# DNAJC3 – DnaJ heat shock protein family (Hsp40) member C3 in Macaca mulatta

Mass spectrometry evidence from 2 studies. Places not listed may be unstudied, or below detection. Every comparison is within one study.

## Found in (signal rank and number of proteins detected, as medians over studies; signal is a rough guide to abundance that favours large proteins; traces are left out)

- seminal plasma | #490 of 1600 (1 study)

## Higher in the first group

- gestation day 135 vs day 85, in albumin-depleted amniotic fluid from pregnant rhesus macaques: 1.6x (n=7)
- gestation day 135 vs day 110, in albumin-depleted amniotic fluid from pregnant rhesus macaques: 1.3x (n=7)